== ZBTB16 Zinc finger and BTB domain-containing protein 16, Homo sapiens [Q05516] ==

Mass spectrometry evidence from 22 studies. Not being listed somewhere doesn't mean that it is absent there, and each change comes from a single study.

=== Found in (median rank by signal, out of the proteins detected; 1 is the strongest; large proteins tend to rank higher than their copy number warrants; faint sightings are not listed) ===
iPSC-derived neuronal cells [#2800 of 7600 (1 study)]
neural progenitor cells [#2900 of 7500 (2 studies, 2500 to 3300)]
brain [#2700 of 6300 (1 study)]
HL-60 cells [#2800 of 5900 (1 study)]
TEX cells [#3100 of 6800 (1 study)]
melanoma [#4000 of 7300 (1 study)]
KG-1 cells [#3600 of 6000 (1 study)]
KG-1a cells [#3800 of 6000 (1 study)]
SUM159PT cells [#4600 of 7200 (1 study)]
embryoid bodies [#5500 of 9000 (1 study)]
VCaP cells [#4900 of 7100 (1 study)]
prefrontal cortex [#5600 of 8500 (1 study)]

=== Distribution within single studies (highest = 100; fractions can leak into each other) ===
PEER cells 100, MOLT-13 cells 74, COG-LL-332h cells 57, MOLT-14 cells 34, down to NALL-1 cells 6
fractions of neural stem cells: nucleus 100, whole 44, cytosol 32

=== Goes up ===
adrenocortical tumour vs normal adrenal tissue — adrenal gland tissue from children — 1.7x (n=32)
embryoid body differentiation vs undifferentiated stem cells — embryoid bodies differentiated from human H9 embryonic stem cells vs human H9 embryonic stem cells — 3x (n=3)
day 14 of neuronal induction vs undifferentiated iPSCs — human iPSC-derived cells carrying doxycycline-inducible NGN2, cultured feeder-free — quantified only in Day 14 neurons (n=3)
day 3 of neuronal differentiation vs undifferentiated iPSCs — human KOLF2.1J iPSCs differentiated into neurons in culture — quantified only in day 3 (n=5)
4 days vs 0 min of differentiation — human pluripotent stem cells differentiating into cerebral organoids — 5x (n=4)
8 days vs 0 min of differentiation — human pluripotent stem cells differentiating into cerebral organoids — 5.4x (n=4)
1 nM R1881 for 28 h vs DMSO — human VCaP prostate cancer cells after 2 days in hormone-deprived medium — 1.6x (n=3)
reconditioning with whole blood vs decellularized — tissue-engineered human veins — 1.4x (n=15)

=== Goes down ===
non-peripartum cardiomyopathy vs healthy donors — left ventricular myocardium of adult women — 1.4x (n=4)
squamous cell carcinoma vs adenocarcinoma — early-stage non-small cell lung cancer tumours — 1.5x (n=32)

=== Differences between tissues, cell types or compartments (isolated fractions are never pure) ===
density fraction 4 (endo-lysosomal-enriched EVs) vs fraction 1 (plasma membrane-enriched EVs) — extracellular vesicles isolated by density gradient from postmortem brain tissue of individuals with Alzheimer's disease — 2.7x lower (n=8)
nucleus vs whole cell input — human neural stem cells — 2.2x higher (n=4)
nucleus vs cytosol — human neural stem cells — 3.1x higher (n=4)

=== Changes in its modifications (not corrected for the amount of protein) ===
T282 phosphorylation (Q05516): 4 days vs 0 min of differentiation — human pluripotent stem cells differentiating into cerebral organoids — 11x higher (n=4)
T282 phosphorylation (Q05516): 8 days vs 0 min of differentiation — human pluripotent stem cells differentiating into cerebral organoids — 9.8x higher (n=4)